Title: Caenorhabditis elegans spp-14, Saposin B-type domain-containing protein [Q2XN18]

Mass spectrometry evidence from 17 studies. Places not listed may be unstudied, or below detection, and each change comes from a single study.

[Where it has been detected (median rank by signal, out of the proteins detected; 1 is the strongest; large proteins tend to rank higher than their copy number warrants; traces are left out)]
whole body  #700 of 4900 (4 studies, 240 to 1100)
intestine  #810 of 2100 (1 study)
larva  #1200 of 3300 (1 study)
whole organism  #1400 of 3800 (5 studies, 300 to 1900)
whole animal  #1300 of 3300 (2 studies, 470 to 2100)
gonad  #1300 of 2500 (1 study)
adult worm  #1200 of 2100 (1 study)
young adult  #2500 of 5200 (2 studies, 2000 to 3100)

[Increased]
adult day 10 vs adult day 1, in single whole adult Caenorhabditis elegans worms: 6.7-fold (n=10)
adult day 5 vs adult day 1, in single whole adult Caenorhabditis elegans worms: 2.2-fold (n=11)
adult day 10 vs adult day 5, in single whole adult Caenorhabditis elegans worms: 2.9-fold (n=10)
UV-B (60 mJ/cm2, 6 h) vs mock treatment, in whole L1 larvae of Caenorhabditis elegans (wild type N2): 2.5-fold (n=5)
UV-B (60 mJ/cm2, 6 h) vs mock treatment, in whole L1 larvae of Caenorhabditis elegans lin-52(n771) mutants: 2-fold (n=5)
L3 larvae (exiting dauer) vs dauer larvae, in whole daf-2(e1370) mutant Caenorhabditis elegans larvae: quantified only in L3 larva (n=3)
daf-2(e1370) vs wild type, both at day 15 of adulthood, in whole adult C. elegans worms: 2-fold (n=4)
tif-1A RNAi vs control RNAi at adult day 12, in whole adult Caenorhabditis elegans worms fed E. coli HT115: 1.5-fold (n=5)
adult day 12 vs adult day 2, both control RNAi, in whole adult Caenorhabditis elegans worms fed E. coli HT115: 1.9-fold (n=5)

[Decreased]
mobility class C vs mobility class A, in single whole aged Caenorhabditis elegans worms: 1.7-fold (n=10)
metformin (100 mM) vs untreated, in wild-type worms, in whole wild-type Caenorhabditis elegans worms grown on E. coli: 2.1-fold (n=3)

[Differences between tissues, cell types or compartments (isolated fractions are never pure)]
gonad vs intestine, single-worm tissue, in Caenorhabditis elegans: 3.1-fold lower (n=6)
gonad vs intestine, tissue pooled from five worms, in Caenorhabditis elegans: 1.8-fold lower (n=4)
gonad vs intestine, in Caenorhabditis elegans: 3.6-fold lower (n=3)